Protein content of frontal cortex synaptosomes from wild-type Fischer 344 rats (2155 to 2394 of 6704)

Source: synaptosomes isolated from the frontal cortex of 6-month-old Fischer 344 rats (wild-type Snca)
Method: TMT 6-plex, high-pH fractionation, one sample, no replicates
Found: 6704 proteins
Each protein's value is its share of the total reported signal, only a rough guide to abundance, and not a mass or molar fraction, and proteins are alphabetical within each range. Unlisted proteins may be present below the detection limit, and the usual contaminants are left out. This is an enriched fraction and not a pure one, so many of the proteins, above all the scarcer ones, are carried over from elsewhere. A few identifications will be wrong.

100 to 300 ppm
Abcb1: annotated in: cell membrane and apical cell membrane; Abcb6: annotated in: cell membrane and mitochondrion; Abhd6: annotated in: late endosome membrane and lysosome; Acadm: annotated in: mitochondrion; Acat2: annotated in: cytoplasm and cytosol; Acsl5: annotated in: mitochondrion and endoplasmic reticulum; Adcy5: annotated in: cell membrane and cell projection; Akap7: annotated in: nucleus and cytoplasm; Akr7a2: annotated in: mitochondrion and Golgi; Apmap: annotated in: membrane; Arfgap3: annotated in: cytoplasm and Golgi; Armc8; Armt1; Atrn: annotated in: cell membrane and secreted; Atxn2l; Bcap31; Bcl2l13; Bcr: annotated in: postsynaptic density and cell projection; Bltp3b; Brox: annotated in: nucleus; Bzw1; Bzw2: annotated in: cytoplasm; C2cd2l; Cacng3: annotated in: membrane; Cald1: annotated in: cytoplasm and cytoskeleton; Cdc42bpa: annotated in: cytoplasm and cell projection; Cdk5rap3: annotated in: endoplasmic reticulum and cytoplasm.
Cdv3: annotated in: cytoplasm; Celsr2: annotated in: cell membrane; Chm: annotated in: cytoplasm and cytosol; Chmp3: annotated in: cytoplasm and cytosol; Clec16a; Clip3; Clpb: annotated in: mitochondrion; Cmas: annotated in: nucleus; Cnnm1; Cntn5: annotated in: cell membrane; Comt: annotated in: cytoplasm and cell membrane; Copb2: annotated in: cytoplasm and cytosol; Cpt1a: annotated in: mitochondrion; Cryl1: annotated in: cytoplasm; Cspg4: annotated in: cell membrane and apical cell membrane; Ctps1; Ctsb: annotated in: lysosome and melanosome; Cyrib; Czib; D2hgdh: annotated in: mitochondrion; Dap3; Ddx39b: annotated in: nucleus and cytoplasm; Ddx6; Dgke; Dhodh: annotated in: mitochondrion; Dis3l2; Dmwd.
Dnajb11: annotated in: endoplasmic reticulum; Drg1; Dzank1: annotated in: cell projection and cilium; Ears2; Edil3; Eftud2; Ehbp1; Eif2a; Eif4e: annotated in: cytoplasm and p-body; Eipr1: annotated in: Golgi; Elavl1: annotated in: cytoplasm and nucleus; Elp3; Emc8: annotated in: endoplasmic reticulum; Eml1: annotated in: cytoplasm and perinuclear region; Eml4; Enpp5: annotated in: membrane; Epn1: annotated in: cytoplasm and cell membrane; Epn2; Esyt1: annotated in: endoplasmic reticulum and cell membrane; Fabp3: annotated in: cytoplasm; Fah; Flrt2: annotated in: cell membrane and endoplasmic reticulum; Gabrb3: annotated in: postsynaptic cell membrane and cell membrane; Gatm: annotated in: mitochondrion; Gcc2: annotated in: cytoplasm and Golgi; Gga3: annotated in: Golgi and endosome membrane; Gipc1: annotated in: cytoplasm and membrane.
Gm2a; Gmppa: annotated in: cytoplasm; Gnb4; Gns; Gpam: annotated in: mitochondrion; Grik2: annotated in: cell membrane and postsynaptic cell membrane; Gsk3a; Gss; Gtpbp1: annotated in: cytoplasm; Guk1; Hdac5; Hdgf: annotated in: nucleus and cytoplasm; Hepacam; Hid1; Hnrnpa1: annotated in: nucleus and cytoplasm; Hp: annotated in: secreted; Hpcal1: annotated in: membrane; Hpcal4; Hsd17b11: annotated in: endoplasmic reticulum and lipid droplet; Hspa14: annotated in: cytoplasm and cytosol; Iah1; Il1rap: annotated in: membrane; Inpp5f; Kcna4: annotated in: cell membrane and cell projection; Kcnb1: annotated in: cell membrane and perikaryon; Kcnh1: annotated in: cell membrane and nucleus; Kcnq2: annotated in: cell membrane.
Kif3b; Lactb; Lmnb1: annotated in: nucleus; LOC100912478; Lrrtm1: annotated in: cell membrane and postsynaptic cell membrane; Lyn: annotated in: cell membrane and nucleus; Lynx1; Lypla1: annotated in: cytoplasm and cell membrane; Lypla2: annotated in: cytoplasm; Macrod1: annotated in: nucleus; Marcksl1: annotated in: cytoplasm and cytoskeleton; Mavs: annotated in: mitochondrion and peroxisome; Mcf2l: annotated in: cytoplasm and cell membrane; Mobp: annotated in: cytoplasm and perinuclear region; Mrpl28; Mrpl37: annotated in: mitochondrion; Mrps15: annotated in: mitochondrion; Mrps5; Mtdh: annotated in: endoplasmic reticulum and nucleus; Mtfr1l: annotated in: mitochondrion; Mtx1; Mtx3; Myef2; Myl6; Myo16: annotated in: cytoplasm; Nap1l4: annotated in: nucleus and cytoplasm; Napepld: annotated in: Golgi and early endosome membrane.
Ndrg3; Ndrg4: annotated in: cytoplasm and cytosol; Ndufaf4: annotated in: mitochondrion and membrane; Ndufc2; Necab1: annotated in: cytoplasm; Nhlrc2; Nsdhl: annotated in: endoplasmic reticulum and lipid droplet; Nsg1: annotated in: membrane and Golgi; Nudt9: annotated in: mitochondrion; Osbpl2; Pacs2; Padi2: annotated in: cytoplasm; Pam16; Pars2: annotated in: mitochondrion; Pcdh10; Pcdhgc5; Pde1a; Pde4d: annotated in: apical cell membrane and cytoplasm; Pdk2: annotated in: mitochondrion; Pdxdc1; Pfdn6; Pgp; Pick1: annotated in: cytoplasm and perinuclear region; Pls1; Plxna3: annotated in: cell membrane; Poldip2; Pomgnt2: annotated in: endoplasmic reticulum.
Ppp6c: annotated in: mitochondrion and cytoplasm; Prpsap2; Prr36; Psd2; Psmb1: annotated in: cytoplasm and nucleus; Psmd5; Psmd8; Ptbp2: annotated in: nucleus; Rab12: annotated in: recycling endosome membrane and lysosome; Rab2b; Rab5b; Rabgap1l; Ralgapa1: annotated in: cytoplasm and nucleus; Rap1a: annotated in: cell membrane and cytoplasm; Rbmx: annotated in: nucleus; Reep1; Rftn2; Rims2: annotated in: cell membrane and synapse; Rnmt: annotated in: nucleus; Rpa1; Rpl10: annotated in: cytoplasm; Rpl11: annotated in: nucleus and nucleolus; Rpl19: annotated in: cytoplasm; Rpl28: annotated in: cytoplasm; Rpl30: annotated in: cytoplasm; Rpl36a: annotated in: cytoplasm; Rpl9: annotated in: cytoplasm.
Rps10: annotated in: cytoplasm and nucleus; Rps6kb1: annotated in: cytoplasm and synapse; Rps9: annotated in: cytoplasm and nucleus; Rraga/RragB: annotated in: cytoplasm and nucleus; Sec63; Selenbp1: annotated in: nucleus and cytoplasm; Sh3gl3: annotated in: cytoplasm and early endosome membrane; Shroom2: annotated in: apical cell membrane and cell junction; Slc20a2: annotated in: cell membrane and apical cell membrane; Slc25a13: annotated in: mitochondrion; Slc25a14; Slc25a27; Slc30a3: annotated in: cytoplasmic vesicle and secretory vesicle; Slc38a3: annotated in: cell membrane and basolateral cell membrane; Smap1; Smc1a; Smpdl3b; Snx25; Sparcl1: annotated in: secreted and extracellular space; Spryd4; Sri; Srp72; Stk32c; Stub1: annotated in: cytoplasm and nucleus; Susd2; Tacc1; Tars3.
Tbca: annotated in: cytoplasm and cytoskeleton; Tdrd7: annotated in: cytoplasm; Tes: annotated in: cytoplasm and cell junction; Thumpd1; Timm50; Tns1; Tph2; Trhde: annotated in: membrane; Trim46: annotated in: cell projection and axon; Trim9: annotated in: cytoplasmic vesicle and secretory vesicle; Tstd3; Ttc1; Ttll12; Ttyh1: annotated in: cell membrane; Ube2k; Ufsp2: annotated in: endoplasmic reticulum and cytoplasm; Vamp7: annotated in: cytoplasmic vesicle and secretory vesicle membrane; Vldlr: annotated in: membrane and clathrin-coated pit; Vps39; Wbscr17; Wdr13; Wdr37; Yars2: annotated in: mitochondrion; Yes1: annotated in: cell membrane and cytoplasm.